Title: LOC100274311 – methylmalonate-semialdehyde dehydrogenase (CoA acylating), Zea mays

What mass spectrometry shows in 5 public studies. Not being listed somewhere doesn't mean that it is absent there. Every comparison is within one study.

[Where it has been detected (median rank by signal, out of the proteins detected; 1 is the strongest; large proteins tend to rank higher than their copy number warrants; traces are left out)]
root (Zea mays with Herbaspirillum seropedicae) | no. 250 of 1000 (1 study)
root | no. 320 of 1000 (3 studies, 180 to 560)
leaf | no. 640 of 1500 (3 studies, 600 to 810)

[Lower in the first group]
PEG osmotic stress vs control in sensitive line, in roots of popcorn maize seedlings of the osmotic-sensitive inbred line 1877-3: 2.5-fold (n=3)